Podocytes compared with endothelial cells in healthy mouse glomeruli (rows 1–305 of 1526)

Podocytes and glomerular endothelial cells lie on opposite sides of the glomerular basement membrane and together form the kidney filtration barrier. Podocytes are epithelial cells joined by slit diaphragms, while the endothelium forms fenestrated capillaries. Both were isolated from healthy mouse glomeruli and their proteomes were compared.

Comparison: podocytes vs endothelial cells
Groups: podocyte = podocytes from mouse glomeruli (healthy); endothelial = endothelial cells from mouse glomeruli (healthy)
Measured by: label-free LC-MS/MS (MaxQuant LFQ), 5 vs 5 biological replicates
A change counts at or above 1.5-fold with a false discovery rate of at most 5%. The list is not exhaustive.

Of 3731 proteins tested, 741 were higher and 785 lower in “podocyte” than in “endothelial”.

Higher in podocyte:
Nephrin (Nphs1): 1400-fold, 5/5 agree; Band 4.1-like protein 5 (Epb41l5): 1100-fold, 5/5 agree; Rhophilin-1 (Rhpn1): 950-fold, 5/5 agree; Partitioning defective 3 homolog B (Pard3b): 660-fold, 5/5 agree; Neprilysin (Mme): 620-fold, 5/5 agree; Ras GTPase-activating-like protein IQGAP2 (Iqgap2): 210-fold, 5/5 agree; Cingulin-like protein 1 (Cgnl1): 170-fold, 5/5 agree; Rho guanine nucleotide exchange factor 18 (Arhgef18): 160-fold, 5/5 agree; Glutathione S-transferase A4 (Gsta4): 140-fold, 5/5 agree; Podocin (Nphs2): 110-fold, 5/5 agree; SLIT-ROBO Rho GTPase-activating protein 1 (Srgap1): 110-fold, 5/5 agree; Dedicator of cytokinesis protein 4 (Dock4): 80-fold, 5/5 agree; RDH16 family member 1 (Rdh16f1): 76-fold, 5/5 agree; SH3 domain-binding glutamic acid-rich-like protein 2 (Sh3bgrl2): 65-fold, 5/5 agree; Glutamyl aminopeptidase (Enpep): 64-fold, 5/5 agree; Tyrosine-protein kinase Mer (Mertk): 59-fold, 5/5 agree; Tetraspanin-5 (Tspan5): 55-fold, 5/5 agree; Adenylate kinase isoenzyme 1 (Ak1): 53-fold, 5/5 agree; Leucine-rich repeat-containing protein 1 (Lrrc1): 51-fold, 5/5 agree; Protein PALS1 (Pals1): 50-fold, 5/5 agree; Synaptopodin (Synpo): 49-fold, 5/5 agree; Myoferlin (Myof): 47-fold, 5/5 agree; NK13 (Serpinb6b): 45-fold, 5/5 agree; Disheveled-associated activator of morphogenesis 2 (Daam2): 45-fold, 5/5 agree; Galactocerebrosidase (Galc): 43-fold, 5/5 agree; Kin of IRRE-like protein 1 (Kirrel1): 38-fold, 5/5 agree; ATP-binding cassette sub-family A member 9 (Abca9): 36-fold, 5/5 agree; Dipeptidyl peptidase 4 (Dpp4): 35-fold, 5/5 agree; NGFI-A-binding protein 2 (Nab2): 32-fold, 5/5 agree; Allograft inflammatory factor 1-like (Aif1l): 31-fold, 5/5 agree.
Transgelin (Tagln): 30-fold, 4/4 agree; Protein kinase C iota type (Prkci): 30-fold, 5/5 agree; Alpha-crystallin B chain (Cryab): 29-fold, 4/4 agree; Dedicator of cytokinesis protein 7 (Dock7): 24-fold, 5/5 agree; Peripheral plasma membrane protein CASK (Cask): 24-fold, 5/5 agree; Plakophilin-2 (Pkp2): 23-fold, 5/5 agree; Tyrosine-protein phosphatase non-receptor type 14 (Ptpn14): 23-fold, 5/5 agree; Sterol 26-hydroxylase, mitochondrial (Cyp27a1): 22-fold, 5/5 agree; Complement C1q tumor necrosis factor-related protein 1 (C1qtnf1): 21-fold, 5/5 agree; LLGL scribble cell polarity complex component 2 (Llgl2): 19-fold, 5/5 agree; Glycerol-3-phosphate dehydrogenase [NAD(+)], cytoplasmic (Gpd1): 18-fold, 5/5 agree; Nestin (Nes): 18-fold, 5/5 agree; Ezrin (Ezr): 18-fold, 5/5 agree; Huntingtin-interacting protein 1-related protein (Hip1r): 17-fold, 5/5 agree; Coactosin-like protein (Cotl1): 17-fold, 5/5 agree; Triokinase/FMN cyclase (Tkfc): 16-fold, 5/5 agree; Rho GTPase-activating protein 18 (Arhgap18): 16-fold, 5/5 agree; Integrin beta-5 (Itgb5): 16-fold, 5/5 agree; Gelsolin (Gsn): 15-fold, 5/5 agree; Dachshund homolog 1 (Dach1): 15-fold, 5/5 agree; Ceruloplasmin (Cp): 15-fold, 4/5 agree; Na(+)/H(+) exchange regulatory cofactor NHE-RF1 (Nherf1): 15-fold, 5/5 agree; 4-aminobutyrate aminotransferase, mitochondrial (Abat): 14-fold, 5/5 agree; Protein lin-7 homolog C (Lin7c): 13-fold, 5/5 agree; Actin-related protein 2/3 complex subunit 1A (Arpc1a): 13-fold, 5/5 agree; LIM zinc-binding domain-containing Nebulette (Nebl): 13-fold, 5/5 agree; Dedicator of cytokinesis protein 5 (Dock5): 13-fold, 5/5 agree; [Pyruvate dehydrogenase (acetyl-transferring)] kinase isozyme 2, mitochondrial (Pdk2): 12-fold, 5/5 agree; Integral membrane protein 2B (Itm2b): 12-fold, 5/5 agree; Inactive phospholipase C-like protein 1 (Plcl1): 12-fold, 5/5 agree.
Engulfment and cell motility protein 1 (Elmo1): 12-fold, 5/5 agree; Polypeptide N-acetylgalactosaminyltransferase 10 (Galnt10): 12-fold, 5/5 agree; Integrin alpha-V (Itgav): 11-fold, 5/5 agree; Myosin light chain kinase, smooth muscle (Mylk): 11-fold, 5/5 agree; Mannosyl-oligosaccharide 1,2-alpha-mannosidase IB (Man1a2): 11-fold, 5/5 agree; Alpha-actinin-1 (Actn1): 11-fold, 5/5 agree; Integrin alpha-2 (Itga2): 11-fold, 5/5 agree; LETM1 domain-containing protein 1 (Letmd1): 11-fold, 3/3 agree; Sorbitol dehydrogenase (Sord): 11-fold, 5/5 agree; Syntaxin-binding protein 2 (Stxbp2): 11-fold, 5/5 agree; Heat shock 70 kDa protein 12A (Hspa12a): 9.9-fold, 5/5 agree; Vimentin (Vim): 9.8-fold, 5/5 agree; CD82 antigen (Cd82): 9.6-fold, 4/4 agree; Microtubule-associated protein 1B (Map1b): 9.4-fold, 5/5 agree; Dystroglycan 1 (Dag1): 9.3-fold, 5/5 agree; GDH/6PGL endoplasmic bifunctional protein (H6pd): 9.2-fold, 5/5 agree.

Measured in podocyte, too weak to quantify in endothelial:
Dendrin (Ddn): 5/5 replicates; Palladin (Palld): 5/5 replicates; Rho guanine nucleotide exchange factor 16 (Arhgef16): 5/5 replicates; Voltage-dependent calcium channel subunit alpha-2/delta-2 (Cacna2d2): 5/5 replicates; Alpha-catulin (Ctnnal1): 5/5 replicates; Alpha-1,6-mannosylglycoprotein 6-beta-N-acetylglucosaminyltransferase A (Mgat5): 5/5 replicates; Partitioning defective 6 homolog beta (Pard6b): 5/5 replicates; KN motif and ankyrin repeat domains 1 (Kank1): 5/5 replicates; STEAP family member 3 (Steap3): 5/5 replicates; Zinc finger protein 185 (Znf185): 5/5 replicates; Cytochrome P450 2S1 (Cyp2s1): 5/5 replicates; Coxsackievirus and adenovirus receptor homolog (Cxadr): 5/5 replicates; Non-specific serine/threonine protein kinase (Pak1): 5/5 replicates; Prolyl 3-hydroxylase 2 (P3h2): 5/5 replicates; Splicing regulator ARVCF (Arvcf): 5/5 replicates; Retinol dehydrogenase 7 (Rdh7): 5/5 replicates; Dystrobrevin alpha (Dtna): 5/5 replicates; Claudin-5 (Cldn5): 4/5 replicates; Rho GTPase-activating protein 24 (Arhgap24): 5/5 replicates.
Glutathione hydrolase 5 proenzyme (Ggt5): 4/5 replicates; Tyrosine-protein phosphatase non-receptor type substrate 1 (Sirpa): 5/5 replicates; Carbonic anhydrase 13 (Ca13): 5/5 replicates; CD166 antigen (Alcam): 5/5 replicates; Plexin-B1 (Plxnb1): 5/5 replicates; C-type mannose receptor 2 (Mrc2): 5/5 replicates; Immunoglobulin-like domain-containing receptor 2 (Ildr2): 5/5 replicates; SH2 domain-containing protein 4A (Sh2d4a): 5/5 replicates; Tetraspanin-2 (Tspan2): 4/5 replicates; Serine/threonine-protein kinase 26 (Stk26): 4/5 replicates; Myosin light chain 3 (Myl3/Myl1): 5/5 replicates; Disks large homolog 3 (Dlg3): 5/5 replicates; Secernin-1 (Scrn1): 4/5 replicates; Septin-6 (Septin6): 4/5 replicates; Ras-like protein family member 11A (Rasl11a): 5/5 replicates; Phosphoprotein associated with glycosphingolipid-enriched microdomains 1 (Pag1): 5/5 replicates; Receptor-type tyrosine-protein phosphatase delta (Ptprd): 4/5 replicates; Cell adhesion molecule 4 (Cadm4): 5/5 replicates; Syndecan-4 (Sdc4): 5/5 replicates.
Stonin-2 (Ston2): 5/5 replicates; Protein crumbs homolog 2 (Crb2): 5/5 replicates; Parathyroid hormone/parathyroid hormone-related peptide receptor (Pth1r): 5/5 replicates; Tyrosine-protein phosphatase non-receptor type 13 (Ptpn13): 5/5 replicates; Receptor-type tyrosine-protein phosphatase eta (Ptprj): 4/5 replicates; Angiopoietin-related protein 2 (Angptl2): 5/5 replicates; Cysteine-rich and transmembrane domain-containing protein 1 (Cystm1): 4/5 replicates; KH domain-containing, RNA-binding, signal transduction-associated protein 3 (Khdrbs3): 5/5 replicates; Heparan-alpha-glucosaminide N-acetyltransferase (Hgsnat): 5/5 replicates; 1-phosphatidylinositol 4,5-bisphosphate phosphodiesterase epsilon-1 (Plce1): 4/5 replicates; Neural cell adhesion molecule 1 (Ncam1): 5/5 replicates; MARVEL domain-containing protein 1 (Marveld1): 4/5 replicates; ATP-binding cassette sub-family A member 2 (Abca2): 5/5 replicates; Cytoplasmic dynein 1 intermediate chain 1 (Dync1i1): 4/5 replicates; Glycogen debranching enzyme (Agl): 4/5 replicates; Glutathione S-transferase A3 (Gsta3): 4/5 replicates; Actin-binding LIM protein 3 (Ablim3): 5/5 replicates; Plexin domain-containing protein 2 (Plxdc2): 4/5 replicates; Protein Shroom3 (Shroom3): 5/5 replicates.
Apoptosis-inducing factor 3 (Aifm3): 5/5 replicates; Partitioning defective 3 homolog (Pard3): 5/5 replicates; Atrial natriuretic peptide receptor 3 (Npr3): 5/5 replicates; Pro-cathepsin H (Ctsh): 4/5 replicates; Forkhead box protein C2 (Foxc2): 5/5 replicates; SH3 domain-binding protein 5-like (Sh3bp5l): 4/5 replicates; TBC1 domain family member 4 (Tbc1d4): 5/5 replicates; FERM, ARHGEF and pleckstrin domain-containing protein 2 (Farp2): 4/5 replicates; Rho guanine nucleotide exchange factor 10-like protein (Arhgef10l): 5/5 replicates; Copper homeostasis protein cutC homolog (Cutc): 4/5 replicates; Beta-galactoside alpha-2,6-sialyltransferase 1 (St6gal1): 5/5 replicates; Protein odr-4 homolog (Odr4): 4/5 replicates; ER membrane protein complex subunit 4 (Emc4): 4/5 replicates; Ras GTPase-activating protein 2 (Rasa2): 4/5 replicates; Histamine N-methyltransferase (Hnmt): 4/5 replicates; Phosphatidate phosphatase LPIN2 (Lpin2): 5/5 replicates; Liprin-beta-2 (Ppfibp2): 5/5 replicates; Wilms tumor protein homolog (Wt1): 5/5 replicates; Heat shock 70 kDa protein 13 (Hspa13): 4/5 replicates.

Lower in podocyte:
KN motif and ankyrin repeat domain-containing protein 3 (Kank3): 910-fold, 2/2 agree; Ras-interacting protein 1 (Rasip1): 560-fold, 2/2 agree; Integrin alpha-6 (Itga6): 370-fold, 5/5 agree; SH3 and multiple ankyrin repeat domains protein 3 (Shank3): 260-fold, 4/4 agree; 1-phosphatidylinositol 4,5-bisphosphate phosphodiesterase beta-1 (Plcb1): 150-fold, 2/2 agree; Dysferlin (Dysf): 130-fold, 5/5 agree; Platelet endothelial cell adhesion molecule (Pecam1): 110-fold, 4/4 agree; Alkaline phosphatase, tissue-nonspecific isozyme (Alpl): 81-fold, 4/4 agree; Septin-9 (Septin9): 72-fold, 3/3 agree; Caskin-2 (Caskin2): 71-fold, 5/5 agree; Exocyst complex component 3-like 2 (Exoc3l2): 70-fold, 5/5 agree; GTPase IMAP family member 4 (Gimap4): 70-fold, 5/5 agree; OX-2 membrane glycoprotein (Cd200): 67-fold, 4/4 agree; Platelet glycoprotein 4 (Cd36): 58-fold, 4/4 agree; Caveolae-associated protein 2 (Cavin2): 56-fold, 5/5 agree; Flavin-containing monooxygenase 1 (Fmo1): 54-fold, 4/4 agree; Potassium channel tetramerisation domain containing 12b (Kctd12b): 53-fold, 4/4 agree; BTB/POZ domain-containing protein KCTD12 (Kctd12): 49-fold, 5/5 agree; Schlafen family member 5 (Slfn5): 44-fold, 3/3 agree; Prostaglandin G/H synthase 1 (Ptgs1): 41-fold, 4/4 agree.
Myeloid cell nuclear differentiation antigen-like protein (Mndal): 40-fold, 2/2 agree; Angiopoietin-1 receptor (Tek): 40-fold, 4/4 agree; Beta-parvin (Parvb): 38-fold, 2/2 agree; Endoglin (Eng): 37-fold, 4/4 agree; Monofunctional C1-tetrahydrofolate synthase, mitochondrial (Mthfd1l): 36-fold, 5/5 agree; EGF domain-specific O-linked N-acetylglucosamine transferase (Eogt): 36-fold, 4/4 agree; KN motif and ankyrin repeat domain-containing protein 4 (Kank4): 33-fold, 3/3 agree; Homer protein homolog 3 (Homer3): 33-fold, 2/2 agree; Guanylate-binding protein 9 (Gbp9): 31-fold, 2/2 agree; EH domain-containing protein 3 (Ehd3): 30-fold, 5/5 agree; Cytochrome P450 4B1 (Cyp4b1): 28-fold, 5/5 agree; cGMP-dependent 3',5'-cyclic phosphodiesterase (Pde2a): 28-fold, 5/5 agree; Cell surface hyaluronidase (Cemip2): 27-fold, 4/4 agree; Ectonucleoside triphosphate diphosphohydrolase 1 (Entpd1): 27-fold, 5/5 agree; Phospholipid phosphatase 3 (Plpp3): 25-fold, 4/4 agree; Lysophosphatidylcholine acyltransferase 1 (Lpcat1): 25-fold, 3/3 agree; Mitogen-activated protein kinase 12 (Mapk12): 21-fold, 2/2 agree; Nuclear pore membrane glycoprotein 210 (Nup210): 21-fold, 4/4 agree; Palmdelphin (Palmd): 21-fold, 2/2 agree; Fatty acid-binding protein, adipocyte (Fabp4): 20-fold, 4/4 agree.
RAS protein activator like 2 (Rasal2): 20-fold, 3/3 agree; UMP-CMP kinase 2, mitochondrial (Cmpk2): 20-fold, 2/2 agree; Cysteine-rich protein 1 (Crip1): 19-fold, 2/2 agree; Supervillin (Svil): 19-fold, 4/4 agree; Dedicator of cytokinesis 9 (Dock9): 18-fold, 5/5 agree; Intercellular adhesion molecule 1 (Icam1): 17-fold, 3/3 agree; Sarcoplasmic/endoplasmic reticulum calcium ATPase 3 (Atp2a3): 17-fold, 5/5 agree; Carboxylic ester hydrolase (Ces2g): 17-fold, 3/3 agree; Major facilitator superfamily domain-containing protein 6 (Mfsd6): 16-fold, 2/2 agree; Ras association (RalGDS/AF-6) and pleckstrin homology domains 1 (Raph1): 15-fold, 2/2 agree; Switch-associated protein 70 (Swap70): 15-fold, 3/3 agree; Motile sperm domain-containing protein 2 (Mospd2): 14-fold, 4/4 agree; Fermitin family homolog 3 (Fermt3): 14-fold, 4/4 agree; Phospholipid phosphatase 1 (Plpp1): 14-fold, 5/5 agree; Sorbin and SH3 domain-containing protein 1 (Sorbs1): 14-fold, 5/5 agree; Beta-1-syntrophin (Sntb1): 14-fold, 4/4 agree; Septin-8 (Septin8): 14-fold, 4/4 agree; CTTNBP2 N-terminal-like protein (Cttnbp2nl): 13-fold, 4/4 agree; Gamma-synuclein (Sncg): 13-fold, 2/2 agree; Afadin (Afdn): 13-fold, 3/3 agree.
Histone H1.1 (H1-1): 13-fold, 5/5 agree; FH1/FH2 domain-containing protein 1 (Fhod1): 13-fold, 4/4 agree; 182 kDa tankyrase-1-binding protein (Tnks1bp1): 12-fold, 5/5 agree; Signal-induced proliferation-associated protein 1 (Sipa1): 12-fold, 3/3 agree; Junction plakoglobin (Jup): 11-fold, 4/4 agree; Argininosuccinate synthase (Ass1): 11-fold, 3/3 agree; Adhesion G protein-coupled receptor L2 (Adgrl2): 11-fold, 2/2 agree; Carbonyl reductase [NADPH] 3 (Cbr3): 11-fold, 3/3 agree; Chloride intracellular channel protein 4 (Clic4): 11-fold, 5/5 agree; Type II inositol 1,4,5-trisphosphate 5-phosphatase (Inpp5b): 10-fold, 4/4 agree; LIM domain only 7 (Lmo7): 10-fold, 4/4 agree; Phospholipid scramblase 1 (Plscr1): 10-fold, 5/5 agree; Septin-10 (Septin10): 10-fold, 3/3 agree; Caspase-8 (Casp8): 10-fold, 4/4 agree; Protein S100-A13 (S100a13): 10-fold, 4/4 agree; Putative hydrolase DDAH2 (Ddah2): 9.9-fold, 5/5 agree.

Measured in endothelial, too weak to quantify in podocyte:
Endomucin (Emcn): 5/5 replicates; Nostrin (Nostrin): 5/5 replicates; Xanthine dehydrogenase/oxidase (Xdh): 5/5 replicates; GTPase IMAP family member 8 (Gimap8): 5/5 replicates; Guanine nucleotide exchange factor DBS (Mcf2l): 5/5 replicates; Uridine phosphorylase 1 (Upp1): 5/5 replicates; Adhesion G protein-coupled receptor F5 (Adgrf5): 5/5 replicates; Nitric oxide synthase 3 (Nos3): 5/5 replicates; Endothelial cell-selective adhesion molecule (Esam): 5/5 replicates; Fascin (Fscn1): 5/5 replicates; GRIP and coiled-coil domain-containing protein 2 (Gcc2): 5/5 replicates; Adenosine deaminase (Ada): 5/5 replicates; Receptor-type tyrosine-protein phosphatase beta (Ptprb): 5/5 replicates; Calcitonin gene-related peptide type 1 receptor (Calcrl): 5/5 replicates; Rho GTPase-activating protein 31 (Arhgap31): 5/5 replicates; Rho guanine nucleotide exchange factor 15 (Arhgef15): 5/5 replicates; GTPase IMAP family member 1 (Gimap1): 5/5 replicates; Tetraspanin-7 (Tspan7): 4/5 replicates; Arf-GAP with Rho-GAP domain, ANK repeat and PH domain-containing protein 3 (Arap3): 5/5 replicates; GTPase IMAP family member 5 (Gimap5/Gimap3): 5/5 replicates; Calpain-5 (Capn5): 5/5 replicates; Endothelin-converting enzyme 1 (Ece1): 5/5 replicates; Pi16: 5/5 replicates; Actin filament-associated protein 1-like 2 (Afap1l2): 5/5 replicates.
Uncharacterized protein KIAA1671 (Kiaa1671): 5/5 replicates; Inosine-5'-monophosphate dehydrogenase 1 (Impdh1): 5/5 replicates; DNA repair protein XRCC1 (Xrcc1): 4/5 replicates; Protein S100-A16 (S100a16): 5/5 replicates; Interferon-activable protein 204 (Ifi204): 5/5 replicates; Phostensin (Ppp1r18): 5/5 replicates; Cadherin-5 (Cdh5): 5/5 replicates; 1-phosphatidylinositol 4,5-bisphosphate phosphodiesterase gamma-2 (Plcg2): 5/5 replicates; Hyaluronidase-2 (Hyal2): 5/5 replicates; Diacylglycerol kinase zeta (Dgkz): 5/5 replicates; Pre-B-cell leukemia transcription factor 1 (Pbx1): 5/5 replicates; SH3 domain and tetratricopeptide repeats 1 (Sh3tc1): 5/5 replicates; Raftlin (Rftn1): 5/5 replicates; Transcriptional regulator ERG (Erg): 5/5 replicates; General receptor for phosphoinositides 1-associated scaffold protein (Tamalin): 5/5 replicates; Polyunsaturated fatty acid lipoxygenase ALOX12 (Alox12): 5/5 replicates; Myc target protein 1 (Myct1): 5/5 replicates; Granule associated Rac and RHOG effector 1 (Garre1): 4/5 replicates; Ubiquitin-like modifier-activating enzyme 7 (Uba7): 5/5 replicates; Protein FAM117B (Fam117b): 5/5 replicates; Integrin alpha-5 (Itga5): 5/5 replicates; RNA-binding protein Nova-2 (Nova2): 5/5 replicates; Cdc42 effector protein 4 (Cdc42ep4): 5/5 replicates; Rho GTPase-activating protein 27 (Arhgap27): 5/5 replicates.
Polyamine-transporting ATPase 13A3 (Atp13a3): 5/5 replicates; Phosphoethanolamine/phosphocholine phosphatase (Phospho1): 5/5 replicates; Single Ig IL-1-related receptor (Sigirr): 5/5 replicates; Kinase (Itpkb): 5/5 replicates; Tumor necrosis factor receptor superfamily member 6 (Fas): 5/5 replicates; Actin filament-associated protein 1-like 1 (Afap1l1): 5/5 replicates; Interferon-activable protein 203 (Ifi203): 5/5 replicates; Protocadherin 1 (Pcdh1): 5/5 replicates; NHS-like protein 2 (Nhsl2): 5/5 replicates; 2'-5'-oligoadenylate synthase 1A (Oas1a): 5/5 replicates; Harmonin-binding protein USHBP1 (Ushbp1): 5/5 replicates; SNF-related serine/threonine-protein kinase (Snrk): 5/5 replicates; Type II inositol 3,4-bisphosphate 4-phosphatase (Inpp4b): 4/5 replicates; Actin-binding LIM protein 1 (Ablim1): 5/5 replicates; TGF-beta receptor type-2 (Tgfbr2): 5/5 replicates; Phosphatidylinositol 3,4,5-trisphosphate-dependent Rac exchanger 2 protein (Prex2): 5/5 replicates; Leukemia inhibitory factor receptor (Lifr): 5/5 replicates; Protein Shroom4 (Shroom4): 5/5 replicates; Integrin alpha-9 (Itga9): 5/5 replicates; Ubiquitin carboxyl-terminal hydrolase isozyme L1 (Uchl1): 4/5 replicates; Lipase maturation factor 2 (Lmf2): 4/5 replicates; E3 ubiquitin-protein ligase HECW2 (Hecw2): 5/5 replicates; A-kinase anchor protein 13 (Akap13): 5/5 replicates; Scavenger receptor class F member 1 (Scarf1): 5/5 replicates.
SH2 domain-containing adapter protein E (She): 5/5 replicates; AMP deaminase 3 (Ampd3): 5/5 replicates; Protein kinase C eta type (Prkch): 5/5 replicates; ADP-ribosylation factor-like protein 6-interacting protein 6 (Arl6ip6): 4/5 replicates; Pleckstrin homology domain-containing family O member 2 (Plekho2): 5/5 replicates.

Slit diaphragm and foot-process proteins are higher in podocytes, among them nephrin, podocin, Kirrel1, Crb2, synaptopodin and dendrin. The endothelial proteins Pecam1, Tie2 (Tek) and endoglin are higher in endothelial cells, and endomucin, eNOS (Nos3) and Esam were not detected in podocytes.